Mycobacterium tuberculosis Holliday junction branch migration complex subunit RuvA (ruvA)

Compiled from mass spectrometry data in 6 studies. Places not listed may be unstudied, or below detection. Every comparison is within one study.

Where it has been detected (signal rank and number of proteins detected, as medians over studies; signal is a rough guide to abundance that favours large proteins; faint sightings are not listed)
cultured cells: no. 1300 of 2200 (4 studies, 850 to 1400)

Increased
Mycobacterium tuberculosis H37Ra cells grown in 7H9 medium with OADC; corramycin (0.125x MIC, 5 d) vs DMSO: 3.3-fold (n=4)
culture filtrate of Mycobacterium tuberculosis clinical isolate S169 cultures; acid stress pH 4.5 vs pH 6.5: 2.4-fold (n=3)

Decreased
cell lysate of Mycobacterium tuberculosis clinical isolate S169 cultures; acid stress pH 4.5 vs pH 6.5: 1.7-fold (n=3)